# PC O-16:0_18:1

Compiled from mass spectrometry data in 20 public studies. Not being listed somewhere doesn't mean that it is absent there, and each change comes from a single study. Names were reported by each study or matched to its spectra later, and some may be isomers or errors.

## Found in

- blood plasma (Homo sapiens): 2 studies
- skeletal muscle (Danio rerio): 1 study
- HEK293 cells (Homo sapiens): 1 study
- MDA-MB-468 cells (Homo sapiens): 1 study
- tongue (Homo sapiens): 1 study
- CD4+ T cells (Homo sapiens): 1 study
- breast milk (Homo sapiens): 1 study
- blood serum (Homo sapiens): 1 study
- A549 cells (Homo sapiens): 1 study
- A549 cells (Homo sapiens with Rickettsia parkeri): 1 study
- HCT116 spheroids (Homo sapiens): 1 study
- HT-29 spheroids (Homo sapiens): 1 study
- aortic valve (Homo sapiens): 1 study
- U2OS cells (Homo sapiens): 1 study
- MIA PaCa-2 cells (Homo sapiens): 1 study
- RCC4 cells (Homo sapiens): 1 study
- brain (Mesocricetus auratus): 1 study
- testis (Mus musculus): 1 study
- liver (Mus musculus): 1 study
- embryonic fibroblasts (Mus musculus): 1 study
- cultured cells (Mycoplasma mycoides): 1 study

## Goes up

- adipose tissue of wild-caught male Mozambique tilapia from Loskop Dam; pansteatitis vs healthy, in males: 2.6× (n=9)
- tricuspid aortic valve tissue from female patients with fibro-calcific aortic valve disease; fibrotic vs mildly diseased section: 1.9× (n=6)
- tricuspid aortic valve tissue from female patients with fibro-calcific aortic valve disease; calcific vs mildly diseased section: 1.8× (n=6)
- human HCT 116 colorectal cancer spheroids; cerulenin (IC50, 48 h) vs control: 1.6× (n=5)

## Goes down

- breast milk of lactating women; 3 months after delivery vs at delivery: 5.1× (n=44)